# Atp6v1c2 (V-type proton ATPase subunit C 2) in Mus musculus

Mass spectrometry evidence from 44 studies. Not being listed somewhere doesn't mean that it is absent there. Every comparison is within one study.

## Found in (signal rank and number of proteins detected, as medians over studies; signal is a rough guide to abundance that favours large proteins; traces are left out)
kidney tubules	no. 1200 of 6100 (2 studies, 1100 to 1400)
paw skin	no. 2000 of 6900 (2 studies, 2000 to 2100)
kidney	no. 1900 of 5700 (21 studies, middle half 1600 to 2600)
type II pneumocytes	no. 1100 of 1600 (1 study)
colon	no. 2600 of 8800 (1 study)
alveolar type 2 cells	no. 1700 of 3700 (1 study)
glomerulus	no. 2800 of 4200 (3 studies, 2000 to 3300)
sperm	no. 2900 of 4200 (1 study)
liver	no. 3900 of 7200 (3 studies, 2400 to 5000)
lung	no. 3700 of 6600 (7 studies, 2200 to 5500)
brain	no. 5700 of 11000 (1 study)

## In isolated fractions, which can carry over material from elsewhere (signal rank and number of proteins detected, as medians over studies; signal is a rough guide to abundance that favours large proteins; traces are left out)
kidney, nuclear extract	no. 1400 of 7200 (1 study)

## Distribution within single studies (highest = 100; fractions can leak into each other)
kidney 100, liver 17, brain 16
kidney 100, liver 20, brain 15
kidney 100, lung 34
paw skin 100
hippocampus 100, striatum 98, septum 92, frontal cortex 74, down to cerebellum 32

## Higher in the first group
4 weeks vs 1 week of age [kidney of C57BL/6J mice]: 2.6x (n=10)

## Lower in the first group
Foxn1 overexpression vs GFP control, both in normoxia [cultured mouse keratinocytes co-cultured with dermal fibroblasts]: 1.6x
unilateral ureteral obstruction vs sham operation [kidney of adult mice]: 1.9x (n=5)
liver-specific Uox knockout vs control [kidney of mice with hepatocyte-specific Uox deletion and control mice]: 1.6x (n=6)
old (24 months) vs young (3 months) [whole lung of C57BL/6 mice]: quantified only in young (n=4)

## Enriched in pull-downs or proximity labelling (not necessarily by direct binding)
CLOCK pull-down vs IgG control, ZT4 [chromatin immunoprecipitates from formaldehyde-crosslinked kidney of C57BL/6N mice]: quantified only in CLOCK ZT4 (n=4)
Avi-PLEKHS1 pull-down vs untagged control pull-down, Pten wild type [streptavidin pull-downs from prostate of mice]: 2.7x (n=2)

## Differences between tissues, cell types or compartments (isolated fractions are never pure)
kidney vs brain [Mus musculus]: 6.1x higher (n=2)
kidney vs brain [Mus musculus]: 6.5x higher (n=2)
kidney vs liver, ZT4 [Mus musculus nuclear extract]: quantified only in Kidney ZT4 (n=3)
kidney vs liver, ZT7 [Mus musculus nuclear extract]: quantified only in Kidney ZT7 (n=3)
kidney vs liver, ZT10 [Mus musculus nuclear extract]: quantified only in Kidney ZT10 (n=3)